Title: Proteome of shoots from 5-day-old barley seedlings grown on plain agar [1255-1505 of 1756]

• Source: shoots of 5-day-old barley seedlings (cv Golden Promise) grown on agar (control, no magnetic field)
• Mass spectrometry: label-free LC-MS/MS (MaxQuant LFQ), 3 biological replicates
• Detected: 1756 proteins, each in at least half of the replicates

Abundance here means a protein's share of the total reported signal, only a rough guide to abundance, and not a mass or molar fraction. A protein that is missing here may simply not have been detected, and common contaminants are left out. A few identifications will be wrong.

Uncharacterized protein (A0A287NPW4): 62 ppm, seen in 2 of 3; Predicted protein (F2CZT5): 62 ppm, seen in 2 of 3; Predicted protein (F2D4G9): 62 ppm; Uncharacterized protein (A0A287L871): 62 ppm, seen in 2 of 3; adenylyl-sulfate reductase (glutathione) (M0VNQ2): 62 ppm, seen in 2 of 3; Chlorophyll a-b binding protein, chloroplastic (M0YS81): 62 ppm, seen in 2 of 3; Uncharacterized protein (A0A287SF44): 62 ppm, seen in 2 of 3; Uncharacterized protein (A0A287W654): 61 ppm, seen in 2 of 3; Uncharacterized protein (A0A287IXZ5): 61 ppm, seen in 2 of 3.
Uncharacterized protein (A0A287X1F5): 61 ppm, seen in 2 of 3; Uncharacterized protein (A0A287VC21): 61 ppm, seen in 2 of 3; Protein transport protein SEC23 (A0A287NVA7): 61 ppm, seen in 2 of 3; RNA helicase (F2E4I7): 61 ppm, seen in 2 of 3; Purple acid phosphatase (F2DUF3): 61 ppm; Uncharacterized protein (A0A287PKJ3): 60 ppm; Uncharacterized protein (A0A287PZJ8): 60 ppm, seen in 2 of 3; Uncharacterized protein (A0A287TZV3): 60 ppm, seen in 2 of 3; Mitogen-activated protein kinase (F2DS97): 60 ppm, seen in 2 of 3.
Uncharacterized protein (M0XRA3): 60 ppm; Predicted protein (F2E093): 60 ppm; RCC1-like domain-containing protein (A0A287JEP8): 60 ppm, seen in 2 of 3; Uncharacterized protein (A0A287XD37): 60 ppm, seen in 2 of 3; Uncharacterized protein (A0A287QQF3): 60 ppm, seen in 2 of 3; Uncharacterized protein (LOC123445477): 60 ppm, seen in 2 of 3; Peroxidase (F2D1D4): 60 ppm, seen in 2 of 3; Succinate-semialdehyde dehydrogenase (M0XSP9): 59 ppm, seen in 2 of 3; Uncharacterized protein (M0YJS4): 59 ppm, seen in 2 of 3.
Uncharacterized protein (A0A287U3P9): 59 ppm, seen in 2 of 3; Uncharacterized protein (M0X3C4): 59 ppm, seen in 2 of 3; Uncharacterized protein (A0A287U770): 59 ppm, seen in 2 of 3; Uncharacterized protein (A0A287GMB4): 59 ppm, seen in 2 of 3; Uncharacterized protein (A0A287WZ29): 59 ppm, seen in 2 of 3; Predicted protein (F2DMW2): 59 ppm, seen in 2 of 3; Predicted protein (F2E732): 59 ppm, seen in 2 of 3; fructokinase (F2DKE2): 59 ppm, seen in 2 of 3; Chorismate mutase (B5AAU1): 59 ppm, seen in 2 of 3.
6-phosphogluconate dehydrogenase, decarboxylating (A0A287GFX8): 59 ppm, seen in 2 of 3; Signal peptidase I (M0Z5I3): 59 ppm, seen in 2 of 3; Proteasome subunit alpha type (M0WZB5): 59 ppm, seen in 2 of 3; Uncharacterized protein (A0A287X5H1): 59 ppm, seen in 2 of 3; Uncharacterized protein (M0XX29): 59 ppm, seen in 2 of 3; Lactoylglutathione lyase (A0A287H1D5): 58 ppm, seen in 2 of 3; CBS domain-containing protein (M0Z0Z8): 58 ppm, seen in 2 of 3; Uncharacterized protein (A0A287HFH6): 58 ppm, seen in 2 of 3; Uncharacterized protein (M0VU56): 58 ppm, seen in 2 of 3.
Uncharacterized protein (M0UDP4): 58 ppm, seen in 2 of 3; Uncharacterized protein (A0A287QQN7): 58 ppm, seen in 2 of 3; Predicted protein (F2D351): 58 ppm, seen in 2 of 3; Uncharacterized protein (A0A287ITV7): 57 ppm, seen in 2 of 3; ER membrane protein complex subunit 1 (F2D6F2): 57 ppm, seen in 2 of 3; Malic enzyme (A0A287KCB3): 57 ppm, seen in 2 of 3; Uncharacterized protein (A0A287QTA1): 57 ppm, seen in 2 of 3; ATP-dependent Clp protease proteolytic subunit (A0A287KX78): 57 ppm, seen in 2 of 3; Purple acid phosphatase (F2DH21): 57 ppm, seen in 2 of 3.
Uncharacterized protein (A0A287Q4Q3): 57 ppm, seen in 2 of 3; Uncharacterized protein (M0YD50): 56 ppm; Uncharacterized protein (A0A287G749): 56 ppm, seen in 2 of 3; Uncharacterized protein (A0A287JEQ7): 56 ppm, seen in 2 of 3; Uncharacterized protein (A0A287GJR4): 56 ppm, seen in 2 of 3; Uncharacterized protein (A0A287M7G2): 56 ppm, seen in 2 of 3; Enoyl-CoA hydratase (M0YT83): 56 ppm, seen in 2 of 3; Predicted protein (LOC123444953): 55 ppm, seen in 2 of 3; Uncharacterized protein (A0A287T6H5): 55 ppm, seen in 2 of 3.
Uncharacterized protein (M0XC59): 55 ppm, seen in 2 of 3; Uncharacterized protein (M0WLB0): 55 ppm, seen in 2 of 3; Acyl-[acyl-carrier-protein] desaturase (A0A287IBA8): 55 ppm, seen in 2 of 3; Predicted protein (F2E2I3): 55 ppm, seen in 2 of 3; rRNA N-glycosidase (A0A287Q0F0): 55 ppm, seen in 2 of 3; Uncharacterized protein (M0W8Z2): 55 ppm, seen in 2 of 3; Uncharacterized protein (A0A287GWQ9): 55 ppm, seen in 2 of 3; Uncharacterized protein (A0A287QP21): 55 ppm, seen in 2 of 3; AP-2 complex subunit alpha (A0A287Q396): 55 ppm, seen in 2 of 3.
monodehydroascorbate reductase (NADH) (F2DF21): 55 ppm, seen in 2 of 3; Predicted protein (F2CY55): 54 ppm, seen in 2 of 3; Uncharacterized protein (A0A287I2F5): 54 ppm, seen in 2 of 3; DUF7725 domain-containing protein (A0A287WL21): 54 ppm, seen in 2 of 3; Uncharacterized protein (M0X2W4): 53 ppm; Uncharacterized protein (A0A287E4Z8): 53 ppm; Uncharacterized protein (A0A287GE40): 53 ppm, seen in 2 of 3; Uncharacterized protein (A0A287TCD8): 53 ppm, seen in 2 of 3; Predicted protein (F2DV67): 53 ppm.
2-C-methyl-D-erythritol 4-phosphate cytidylyltransferase, chloroplastic (F2D816): 53 ppm, seen in 2 of 3; Uncharacterized protein (A0A287QBU1): 53 ppm, seen in 2 of 3; NADH:ubiquinone reductase (non-electrogenic) (F2CRG8): 53 ppm, seen in 2 of 3; Signal recognition particle 54 kDa protein (F2CWN4): 53 ppm, seen in 2 of 3; Uncharacterized protein (A0A287HCV8): 53 ppm, seen in 2 of 3; Uncharacterized protein (A0A287P9B4): 53 ppm, seen in 2 of 3; Uncharacterized protein (M0UF06): 53 ppm, seen in 2 of 3; Uncharacterized protein (A0A287FE23): 52 ppm, seen in 2 of 3; V-type proton ATPase subunit (A0A287L129): 52 ppm, seen in 2 of 3.
Uncharacterized protein (A0A287WZ94): 52 ppm, seen in 2 of 3; Uncharacterized protein (A0A287JIS0): 52 ppm, seen in 2 of 3; Uncharacterized protein (A0A287JZV3): 51 ppm, seen in 2 of 3; Cytochrome b6-f complex iron-sulfur subunit (A0A287HT89): 51 ppm, seen in 2 of 3; pyridoxal kinase (F2E0R5): 51 ppm, seen in 2 of 3; rRNA adenine N(6)-methyltransferase (M0WUU3): 51 ppm, seen in 2 of 3; Alpha-1,4 glucan phosphorylase (M0YNW0): 51 ppm, seen in 2 of 3; Predicted protein (F2D533): 50 ppm, seen in 2 of 3; Uncharacterized protein (A0A287IET7): 50 ppm, seen in 2 of 3.
Vacuolar protein sorting-associated protein 35 (F2D3C1): 50 ppm, seen in 2 of 3; Uncharacterized protein (A0A287NLH6): 50 ppm, seen in 2 of 3; Uncharacterized protein (A0A287I7U3): 50 ppm, seen in 2 of 3; Phytoene dehydrogenase (M0UGD2): 50 ppm, seen in 2 of 3; Uncharacterized protein (A0A287IX56): 50 ppm, seen in 2 of 3; Gamma carbonic anhydrase (A0A287VNY5): 50 ppm, seen in 2 of 3; Uncharacterized protein (A0A287SXA5): 50 ppm, seen in 2 of 3; Uncharacterized protein (A0A287EUS5): 50 ppm, seen in 2 of 3; Uncharacterized protein (LOC123447579): 50 ppm, seen in 2 of 3.
Uncharacterized protein (A0A287EZH9): 50 ppm, seen in 2 of 3; Phosphoacetylglucosamine mutase (A0A287W5B1): 50 ppm, seen in 2 of 3; Uncharacterized protein (A0A287K2J4): 50 ppm, seen in 2 of 3; Uncharacterized protein (A0A287HXL3): 49 ppm, seen in 2 of 3; Uncharacterized protein (A0A287FS53): 49 ppm, seen in 2 of 3; Uncharacterized protein (A0A287E549): 49 ppm, seen in 2 of 3; NAD(P)H dehydrogenase subunit H (S4Z1B0): 49 ppm, seen in 2 of 3; Uncharacterized protein (A0A287HSB4): 49 ppm, seen in 2 of 3; Uncharacterized protein (M0V2H7): 48 ppm, seen in 2 of 3.
DNA helicase (A0A287G411): 48 ppm, seen in 2 of 3; Uncharacterized protein (A0A287UC51): 48 ppm, seen in 2 of 3; Uncharacterized protein (A0A287K2A4): 48 ppm, seen in 2 of 3; Predicted protein (F2E9L2): 48 ppm, seen in 2 of 3; Uncharacterized protein (A0A287W1E7): 48 ppm, seen in 2 of 3; Uncharacterized protein (A0A287T5D9): 48 ppm, seen in 2 of 3; Uncharacterized protein (A0A287VZ33): 48 ppm; Uncharacterized protein (A0A287Q0P3): 48 ppm, seen in 2 of 3; Uncharacterized protein (M0YM33): 47 ppm, seen in 2 of 3.
Uncharacterized protein (A0A287R628): 47 ppm, seen in 2 of 3; Uncharacterized protein (A0A287PKZ8): 47 ppm, seen in 2 of 3; Predicted protein (F2D9J3): 47 ppm, seen in 2 of 3; Uncharacterized protein (A0A287NUP0): 47 ppm, seen in 2 of 3; Uncharacterized protein (A0A287W0U0): 47 ppm, seen in 2 of 3; Proteasome subunit beta (M0WQE8): 47 ppm, seen in 2 of 3; Uncharacterized protein (A0A287GTJ2): 47 ppm, seen in 2 of 3; Uncharacterized protein (A0A287QPZ3): 47 ppm, seen in 2 of 3; Uncharacterized protein (A0A287T3M0): 47 ppm, seen in 2 of 3.
Uncharacterized protein (A0A287WBH4): 47 ppm, seen in 2 of 3; Uncharacterized protein (A0A287I2K6): 47 ppm, seen in 2 of 3; Uncharacterized protein (A0A287PC87): 46 ppm, seen in 2 of 3; Uncharacterized protein (A0A287V3Y2): 46 ppm, seen in 2 of 3; Uncharacterized protein (A0A287UVI1): 46 ppm, seen in 2 of 3; Uncharacterized protein (A0A287T1D8): 46 ppm, seen in 2 of 3; Uncharacterized protein (A0A287V291): 46 ppm, seen in 2 of 3; DNA helicase (A0A287FYF3): 46 ppm, seen in 2 of 3; Predicted protein (F2CT03): 46 ppm, seen in 2 of 3.
Methyltransferase (M0Z1Y6): 46 ppm, seen in 2 of 3; Thioredoxin reductase (F2CQX6): 46 ppm, seen in 2 of 3; Uncharacterized protein (A0A287RWM9): 46 ppm; Uncharacterized protein (A0A287DUW5): 46 ppm, seen in 2 of 3; Predicted protein (F2CTW7): 46 ppm, seen in 2 of 3; Uncharacterized protein (A0A287MGR1): 45 ppm, seen in 2 of 3; Uncharacterized protein (A0A287LWI2): 45 ppm, seen in 2 of 3; Uncharacterized protein (LOC123449160): 45 ppm, seen in 2 of 3; Uncharacterized protein (A0A287IB27): 45 ppm, seen in 2 of 3.
Uncharacterized protein (A0A287SCC4): 45 ppm, seen in 2 of 3; Alkaline/neutral invertase (M0ZB44): 45 ppm, seen in 2 of 3; Uncharacterized protein (A0A287FRA8): 45 ppm, seen in 2 of 3; NADH-cytochrome b5 reductase (F2E3G7): 45 ppm, seen in 2 of 3; Uncharacterized protein (A0A287VXN7): 45 ppm, seen in 2 of 3; Haloacid dehalogenase-like hydrolase domain-containing protein 3 (M0YTF7): 45 ppm, seen in 2 of 3; Predicted protein (LOC123410249): 44 ppm, seen in 2 of 3; Uncharacterized protein (A0A287XNS3): 44 ppm, seen in 2 of 3; Uncharacterized protein (A0A287PAY3): 44 ppm, seen in 2 of 3.
Acyl-[acyl-carrier-protein] hydrolase (A0A287RUK6): 44 ppm, seen in 2 of 3; UDP-sugar pyrophosphorylase (F2DQG9): 44 ppm, seen in 2 of 3; Uncharacterized protein (A0A287DWU3): 44 ppm, seen in 2 of 3; Uncharacterized protein (A0A287TWU5): 44 ppm, seen in 2 of 3; Predicted protein (F2E2H8): 44 ppm, seen in 2 of 3; Uncharacterized protein (A0A287NA54): 44 ppm, seen in 2 of 3; Uncharacterized protein (A0A287XAB9): 44 ppm, seen in 2 of 3; Uncharacterized protein (A0A287PV37): 44 ppm, seen in 2 of 3; D-3-phosphoglycerate dehydrogenase (F2DUL4): 44 ppm, seen in 2 of 3.
Uncharacterized protein (M0YZV3): 44 ppm, seen in 2 of 3; Uncharacterized protein (A0A287NQC1): 44 ppm, seen in 2 of 3; Serine-threonine kinase receptor-associated protein (F2DAB2): 44 ppm, seen in 2 of 3; Uncharacterized protein (A0A287LHB1): 43 ppm, seen in 2 of 3; Uncharacterized protein (A0A287I2K0): 43 ppm, seen in 2 of 3; DnaJ homolog subfamily C member 2 (LOC123451915): 43 ppm, seen in 2 of 3; Uncharacterized protein (A0A287N434): 43 ppm, seen in 2 of 3; Protein arginine N-methyltransferase (A0A287TI08): 43 ppm, seen in 2 of 3; Aspartic proteinase (M0YDP9): 43 ppm, seen in 2 of 3.
Developmentally-regulated G-protein 2 (A0A287KZV7): 43 ppm, seen in 2 of 3; Uncharacterized protein (A0A287IP00): 43 ppm, seen in 2 of 3; Dirigent protein (A0A287Q5K8): 43 ppm, seen in 2 of 3; Uncharacterized protein (A0A287LN41): 43 ppm, seen in 2 of 3; Alpha-amylase (A0A287UW09): 43 ppm, seen in 2 of 3; Uncharacterized protein (A0A287IHR2): 43 ppm, seen in 2 of 3; Tyrosine--tRNA ligase (F2DYH7): 43 ppm, seen in 2 of 3; 4-coumarate--CoA ligase (F2CPV6): 43 ppm; Uncharacterized protein (A0A287WJT8): 42 ppm, seen in 2 of 3.
Uncharacterized protein (A0A287L4J2): 42 ppm, seen in 2 of 3; Uncharacterized protein (A0A287VGL2): 42 ppm, seen in 2 of 3; SUMO-activating enzyme subunit (A0A287HPI3): 42 ppm, seen in 2 of 3; Predicted protein (F2CPL4): 42 ppm, seen in 2 of 3; Uncharacterized protein (A0A287L123): 42 ppm, seen in 2 of 3; Uncharacterized protein (A0A287HRA7): 42 ppm, seen in 2 of 3; Predicted protein (Rpr1): 41 ppm, seen in 2 of 3; Uncharacterized protein (A0A287EWV3): 41 ppm, seen in 2 of 3; Predicted protein (F2DNA3): 41 ppm, seen in 2 of 3.
Uncharacterized protein (A0A287G6S2): 41 ppm, seen in 2 of 3; Uncharacterized protein (A0A287WLD8): 41 ppm, seen in 2 of 3; Uncharacterized protein (A0A287WFU3): 41 ppm, seen in 2 of 3; Uncharacterized protein (A0A287RSX4): 41 ppm, seen in 2 of 3; Uncharacterized protein (A0A287HH01): 41 ppm, seen in 2 of 3; Uncharacterized protein (A0A287E6K3): 40 ppm, seen in 2 of 3; Terpene cyclase/mutase family member (F2DA40): 40 ppm, seen in 2 of 3; Uncharacterized protein (A0A287DXR7): 40 ppm, seen in 2 of 3; Uncharacterized protein (A0A287G7M5): 40 ppm, seen in 2 of 3.
Chalcone synthase 1 (M0Z919): 40 ppm, seen in 2 of 3; RNA helicase (M0XA42): 40 ppm, seen in 2 of 3; Uncharacterized protein (A0A287HPD4): 40 ppm, seen in 2 of 3; Uncharacterized protein (A0A287EQS1): 40 ppm, seen in 2 of 3; glutathione transferase (LOC123425118): 40 ppm, seen in 2 of 3; Chaperone protein ClpB1 (F2E1V5): 40 ppm, seen in 2 of 3; Uncharacterized protein (A0A287LL06): 40 ppm, seen in 2 of 3; Uncharacterized protein (A0A287SNX0): 40 ppm, seen in 2 of 3; Uncharacterized protein (A0A287RNM9): 40 ppm, seen in 2 of 3.
Uncharacterized protein (A0A287PVH4): 39 ppm, seen in 2 of 3; Uncharacterized protein (M0Y485): 39 ppm, seen in 2 of 3; hydroxyacylglutathione hydrolase (F2CWX2): 39 ppm, seen in 2 of 3; Uncharacterized protein (A0A287WBQ2): 39 ppm, seen in 2 of 3; Uncharacterized protein (M0UDJ5): 39 ppm, seen in 2 of 3; asparagine--tRNA ligase (LOC123425975): 39 ppm, seen in 2 of 3; Uncharacterized protein (A0A287I726): 39 ppm, seen in 2 of 3; Uncharacterized protein (M0UTL6): 39 ppm, seen in 2 of 3; Uncharacterized protein (A0A287SI77): 39 ppm, seen in 2 of 3.
Uncharacterized protein (A0A287MDR1): 39 ppm, seen in 2 of 3; Reticulon-like protein (F2DR21): 39 ppm, seen in 2 of 3; Uncharacterized protein (A0A287RWJ7): 38 ppm, seen in 2 of 3; Uncharacterized protein (A0A287WYK3): 38 ppm, seen in 2 of 3; Uncharacterized protein (A0A287V7V8): 38 ppm, seen in 2 of 3; Uncharacterized protein (A0A287UK92): 38 ppm; Uncharacterized protein (A0A287MC71): 38 ppm, seen in 2 of 3; Uncharacterized protein (A0A287E6H1): 38 ppm, seen in 2 of 3; COP9 signalosome complex subunit 2 (F2D6A6): 38 ppm, seen in 2 of 3.
Uncharacterized protein (A0A287MCV6): 38 ppm, seen in 2 of 3; Uncharacterized protein (A0A287JQT0): 38 ppm, seen in 2 of 3; COBRA-like protein (A0A287SDG8): 37 ppm, seen in 2 of 3; NAD(P)H dehydrogenase (quinone) (F2DWX8): 37 ppm, seen in 2 of 3; Heat shock factor C2b (HsfC2b): 37 ppm, seen in 2 of 3; Lon protease homolog, mitochondrial (A0A287H5Z2): 37 ppm, seen in 2 of 3; Cyanate hydratase (CYN): 37 ppm, seen in 2 of 3; Uncharacterized protein (A0A287K323): 37 ppm, seen in 2 of 3; Uncharacterized protein (A0A287Q5G5): 37 ppm, seen in 2 of 3.
Uncharacterized protein (A0A287HUA7): 37 ppm, seen in 2 of 3; Uncharacterized protein (M0YAL0): 37 ppm, seen in 2 of 3; Predicted protein (F2CZZ9): 37 ppm, seen in 2 of 3; Endoglucanase (F2DDX8): 37 ppm, seen in 2 of 3; Uncharacterized protein (A0A287EI07): 37 ppm, seen in 2 of 3; Uncharacterized protein (A0A287QB46): 37 ppm, seen in 2 of 3; Uncharacterized protein (A0A287GLZ4): 37 ppm, seen in 2 of 3; Glucose-6-phosphate 1-dehydrogenase (A0A287H1T5): 36 ppm, seen in 2 of 3.